Alpha-glucosidase (BT_0683), Bacteroides thetaiotaomicron [Q8A9Y2]

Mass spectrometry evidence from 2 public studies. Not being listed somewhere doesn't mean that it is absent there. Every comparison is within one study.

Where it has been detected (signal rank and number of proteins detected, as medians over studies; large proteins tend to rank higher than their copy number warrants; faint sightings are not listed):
cultured cells (Bacteroides thetaiotaomicron with Agathobacter rectalis) [#1100 of 2000 (1 study)]

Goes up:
Bacteroides thetaiotaomicron VPI-5482 cultures in minimal medium | egg-white protein vs glucose as sole carbon source | quantified only in Egg white (n=3)
Bacteroides thetaiotaomicron VPI-5482 cultures in minimal medium | mucin vs glucose as sole carbon source | quantified only in Mucin (n=3)
Bacteroides thetaiotaomicron VPI-5482 cultures in minimal medium | soy protein vs glucose as sole carbon source | quantified only in Soy protein (n=3)
Bacteroides thetaiotaomicron VPI-5482 cultures in minimal medium | egg-white protein vs yeast protein as sole carbon source | 7.8x (n=4)